# MYH13 (Myosin heavy chain 13) in Sus scrofa [F1SS66]

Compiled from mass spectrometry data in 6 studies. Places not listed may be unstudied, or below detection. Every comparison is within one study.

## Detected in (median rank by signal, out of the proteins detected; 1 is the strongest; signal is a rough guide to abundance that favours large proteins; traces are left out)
* fermented sausage (Sus scrofa with Lactococcus lactis); #34 of 1900 (1 study)
* longissimus dorsi muscle; #85 of 5100 (1 study)
* heart; #86 of 2400 (1 study)
* heart left ventricle; #790 of 3500 (1 study)

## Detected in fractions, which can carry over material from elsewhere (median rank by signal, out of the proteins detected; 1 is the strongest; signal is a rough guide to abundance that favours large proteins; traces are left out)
* heart, extracellular matrix; #150 of 530 (1 study)

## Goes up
* 6 months vs 0 months old, large-body Lijiang pigs — longissimus dorsi muscle of large-body Lijiang pigs — 2.9x (n=3)
* 6 months vs 0 months old, small-body Lijiang pigs — longissimus dorsi muscle of small-body Lijiang pigs — 2.8x (n=3)

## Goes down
* Duchenne muscular dystrophy model (DMD exon 52 deletion) vs wild type — skeletal muscle (tibialis cranialis) of 3.5-month-old pigs — 1.7x (n=3)